# Rattus norvegicus Rpl36 Large ribosomal subunit protein eL36

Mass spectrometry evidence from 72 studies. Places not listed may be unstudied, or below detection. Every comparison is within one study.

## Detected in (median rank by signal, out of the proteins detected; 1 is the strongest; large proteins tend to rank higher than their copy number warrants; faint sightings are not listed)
  submandibular gland | #190 of 4700 (1 study)
  cultured neuronal cells | #230 of 6300 (1 study)
  INS-1E cells | #330 of 10000 (1 study)
  glomerulus | #260 of 6200 (1 study)
  kidney tubules | #300 of 5900 (1 study)
  spleen | #330 of 2600 (1 study)
  atrial cardiomyocytes | #520 of 4400 (1 study)
  INS-1 832/13 cells | #480 of 3200 (1 study)
  testis | #470 of 2900 (2 studies, 420 to 520)
  spinal cord | #640 of 4900 (3 studies, 540 to 1900)
  PC12 cells | #560 of 3600 (3 studies, 390 to 610)
  skeletal muscle | #400 of 1700 (1 study)
  astrocytes | #450 of 2200 (2 studies, 390 to 520)
  NR8383 macrophages | #350 of 1300 (1 study)
  kidney | #520 of 2900 (3 studies, 470 to 1700)
  Sertoli cells | #650 of 4400 (1 study)
  NR8383 cells | #380 of 1300 (1 study)
  primary hepatocytes | #500 of 2200 (1 study)
  cardiomyocytes | #650 of 3500 (2 studies, 600 to 690)
  liver | #640 of 3300 (10 studies, middle half 410 to 1000)
  biotube graft | #460 of 1600 (1 study)
  lung | #930 of 6400 (2 studies, 510 to 1300)
  periodontal ligament | #300 of 600 (1 study)
  thymus | #770 of 3800 (1 study)
  left ventricle | #950 of 5400 (1 study)
  oligodendrocyte precursor cells | #770 of 3400 (1 study)
  spermatocytes | #900 of 4300 (1 study)
  spermatids | #900 of 4200 (1 study)
  muscle | #530 of 1400 (1 study)
  right atrium | #1100 of 5700 (1 study)
  cardiac fibroblasts | #800 of 2800 (1 study)
  ovary | #740 of 2400 (1 study)
  right ventricle | #1100 of 5300 (1 study)
  C6 cells | #500 of 1100 (2 studies, 460 to 540)
  left atrium | #1200 of 5600 (1 study)
  cortical neurons | #1100 of 4700 (1 study)
  bone marrow mesenchymal stromal cells | #1300 of 7300 (1 study)
  prostate | #1000 of 3900 (1 study)
  heart | #1000 of 3100 (8 studies, middle half 730 to 1400)
  RCS cells | #1100 of 3400 (1 study)
  cerebellum molecular layer | #1400 of 5100 (1 study)
  cerebellar white matter | #1400 of 4900 (1 study)
  medial prefrontal cortex | #1400 of 4500 (1 study)
  colon | #1000 of 1800 (1 study)
  brain | #1400 of 3400 (4 studies, 680 to 2800)
  hippocampus | #1700 of 4800 (7 studies, 530 to 2400)
  INS-1 cells | #1800 of 5000 (1 study)
  spinal dorsal horn | #1100 of 1700 (1 study)
  heart ventricle | #1300 of 2100 (1 study)
  medial amygdala | #1900 of 4500 (1 study)
  neocortex | #1600 of 3300 (1 study)
  heart left ventricle | #1800 of 3400 (1 study)
  neurointermediate lobe of pituitary | #3000 of 7800 (1 study)
  cardiomyocyte-neuron co-culture | #1700 of 2500 (1 study)
  frontal cortex | #2700 of 5800 (2 studies, 1000 to 4300)
  lateral septum | #2300 of 3800 (1 study)

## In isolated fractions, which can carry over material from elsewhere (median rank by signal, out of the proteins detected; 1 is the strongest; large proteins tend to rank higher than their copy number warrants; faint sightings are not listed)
  INS-1E cells, membranes | #220 of 9300 (1 study)
  INS-1E cells, nucleus | #270 of 9300 (1 study)
  liver, microsomes | #400 of 5400 (1 study)
  INS-1E cells, cytoplasm | #500 of 6800 (1 study)
  brain, synaptic vesicles | #430 of 3200 (1 study)
  forebrain, nucleus | #240 of 850 (1 study)

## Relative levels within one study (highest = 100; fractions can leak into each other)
  liver 100, spleen 53, skeletal muscle 52, kidney 47, down to heart 26
  fractions of INS-1E cells: nucleus 100, membranes 55, whole 41, cytoplasm 36

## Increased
  rat alveolar macrophage NR8383 cells | iE-DAP (24 h) vs untreated | 1.7-fold (n=4)

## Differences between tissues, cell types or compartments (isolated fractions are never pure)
  femoral bone tissue of rats | defect callus with scaffold vs contralateral bone, diabetic rats, 21 days | 2.1-fold higher (n=4)
  Rattus norvegicus INS-1E cells | nucleus vs total lysate | 2.1-fold higher (n=3)
  Rattus norvegicus | liver vs brain | 3.3-fold higher (n=8, technical repeats)
  Rattus norvegicus | skeletal muscle vs liver, both fresh frozen | 2.7-fold lower (n=4)
  Rattus norvegicus | skeletal muscle vs heart | 2.3-fold higher (n=8, technical repeats)
  Rattus norvegicus | testis vs liver, both fresh frozen | 2.2-fold lower (n=4)